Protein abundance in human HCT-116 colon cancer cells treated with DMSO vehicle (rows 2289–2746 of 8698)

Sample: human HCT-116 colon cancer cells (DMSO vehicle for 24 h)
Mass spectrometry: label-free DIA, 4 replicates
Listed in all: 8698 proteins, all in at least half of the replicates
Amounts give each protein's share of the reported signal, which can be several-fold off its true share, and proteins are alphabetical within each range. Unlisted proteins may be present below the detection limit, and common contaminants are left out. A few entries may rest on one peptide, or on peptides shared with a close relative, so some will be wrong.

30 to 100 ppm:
AARSD1; ABCD3; ABCF3; ABT1; ACAD8; ACAD9; ACADS; ACBD3; ACOX1; ADAM10; ADAM9; ADNP; ADRM1; AFG2B; AGO2; AGO3/AGO2/AGO1; AHCTF1; AIFM2; AKT1; ALG10/ALG10B; AMPD2; AP1G1; AP1S3; APOOL; ARFGAP1; ARFGAP2; ARFIP2; ARHGAP1; ARHGAP12.
ARID1A; ARK2N; ARL8A/ARL8B; ARPC1A; ARPC3; ATG3; ATP23; ATP2B1; ATR; AUH; BAX; BCAT2; BIN1; BRAT1; BTAF1; BTF3L4; BUD31; C11orf54; C11orf68; C12orf57; CAB39; CAV2; CBL; CCDC25; CCDC6; CCNK; CCS; CD55; CD59.
CD81; CDC20; CDC26; CDC34; CDCA8; CDH3; CDKN2AIP; CEBPZ; CENPV; CEPT1; CERS2; CFL2; CHAF1A; CHCHD5; CHP1; CLIC4; CLPB; CLPTM1; CMAS; CMC2; CMSS1; CNOT2; CNOT7; COA4; COA6; COMMD8; COPS7A; CPSF3; CRK.
CRNKL1; CRYZ; CSK; CTBP1; CTDSPL2; CTR9; CTSA; CUL1; CUL2; CUL4A/CUL4B; CUL4B; CYP51A1; DCBLD2; DCTN6; DCUN1D1; DDAH2; DDX10; DDX20; DDX41; DDX49; DDX52; DDX56; DERL2; DHX29; DHX36; DIS3L2; DLG1; DNAJC11; DNAJC2.
DNM3; DPF2; DPP9; DVL2; DYNC1I2; EARS2; EDC3; EEFSEC; EGFR; EIPR1; ELOVL5; ELP3; EMC1; ENDOD1; ENY2; EPB41L1; EPHX1; ERAL1; ERBIN; ERLIN2; ESF1; EXOSC5; FAM136A; FAM50A; FAR1; FBXL6; FHL2; FRG1; FRYL.
FTO; GALM; GALNT7; GATAD2B; GBA1; GCDH; GINS1; GIPC1; GLMN; GLRX; GLS; GM2A; GMNN; GNG5; GNPDA2; GOLM2; GON7; GPD1L; GPX4; GPX8; GRPEL2; GRWD1; GSK3A; GSPT2; GTF3C3; GTF3C4; HACD2; HAUS3; HDDC2.
HIBCH; HIF1AN; HMOX1; HRAS; HSD17B11; HSD17B8; HSDL2; HSPA14; IDI1; IFT25; ILK; ILVBL; IMPDH1; INTS10; IPO8; IRF2BP2/IRF2BPL; ISOC2; ITPR3; IVD; JAGN1; KGD4; KIF1B; KIF22; KIF23; KIFBP; KIN; KLC3; LAMP1; LIG3.
LRRC40; LSM6; LSM8; LUC7L/LUC7L2; LYPLA2; M6PR; MAGOHB; MAP7; MAVS; MBD3; MDC1; MEMO1; METTL1; METTL5; MIEN1; MISP; MOB4; MORF4L1; MOV10; MPP7; MRPL16; MRPL2; MRPL20; MRPL27; MRPL28; MRPL42; MRPL57; MRPS16; MRPS24.
MRPS33; MRPS34; MRPS9; MT-ND6; MTARC1/MTARC2; MTCH1; MTFP1; MTPAP; MYCBP; NAA25; NAA35; NAGK; NCS1; NDUFA2; NDUFA7; NDUFS6; NENF; NFATC2IP; NIF3L1; NIT1; NOL3; NOL6; NOP14; NOSIP; NTPCR; NUDCD2; NUDT1; NUDT19; NUFIP2.
NUP43; OAS3; OPA1; OSGEP; OSTF1; OXA1L; P4HA1; PABIR2; PAF1; PAK4; PARP14; PCK2; PCM1; PCNP; PDCD2; PDCD6; PDIA5; PDXDC1; PGM3; PIGT; PIP4K2C; PITHD1; PLPBP; PLRG1; PNKD; POGZ; POLA2; POLR1B; POLR2G.
POLR3F; PPIL4; PPM1A; PPM1B/PPM1A; PPOX; PPP1R10; PPP1R13L; PPP2R1B; PPP2R5C/PPP2R5D; PRIM2; PRKACA/PRKACB; PRMT3; PRP4K; PRRC1; PSME3IP1; PSMG2; PTER; PTGR1; PTGR2; PTK2; PTPRF; PTRHD1; PUM3; PUS1; PVR; PWP1; PXN; PYCR3; QSER1.
RAB3D; RAB8A; RAB8B; RAP1GDS1; RBBP9; RBFOX2; RBM10; RBM12B; RBM15; RBM15B; RBM34; RBM4; REXO2; RFK; RGS10; RHEB; RHOT2; RNF126; RNF2; RNGTT; RNMT; ROMO1; RPAP3; RPL36A/RPL36AL; RPP30; RRAS/RRAS2; RSU1; RTKN; S100A6.
SAAL1; SAMHD1; SAR1B; SCAF4; SCAMP1; SCRIB; SCRN2; SDSL; SEC24A; SEL1L; SEPTIN10; SEPTIN6/SEPTIN11; SFXN2; SFXN3; SGPL1; SH3KBP1; SHC1; SLBP; SLC12A2; SLC27A6; SLC30A7; SLC37A4; SLC4A1AP; SLK; SMAP; SMARCAD1; SMC2; SMYD3; SMYD5.
SNF8; SNIP1; SNTB2; SNX17; SNX6; SORBS3; SPC25; SPCS3; SREK1; SRPK2/SRPK1; SRXN1; STAMBP; STBD1; STX10; STXBP2; SULT1A1; SUPT5H; TBC1D15; TBC1D4; TBCB; TBL1X/TBL1XR1; TBL2; TBRG4; TCF25; THOC2; THYN1; TIAL1; TIMM23; TM9SF3.
TMED5; TMEM160; TMEM258; TMEM43; TMEM87A; TMEM97; TMSB4X; TNRC6A; TOP2B; TPP1; TPP2; TRIM33; TRIM41; TRMT2A; TSEN34; TSEN54; TSSC4; TTC5; TTI1; TXNL4A; UBE3A; UBE4A; UBL4A; UQCRB; USP11/USP4; USP15; USP6NL; USP8; USP9X.
UTP14A; UTP15; UTP20; VAMP3; VASP; VKORC1L1; VMP1; WAPL; WDCP; WDR82; WRAP53; WRNIP1; WTAP; XPO7; XPOT; YARS2; YES1/SRC; YY1; ZC3HAV1; ZCCHC8; ZNF326; ZNF428; ZNF638.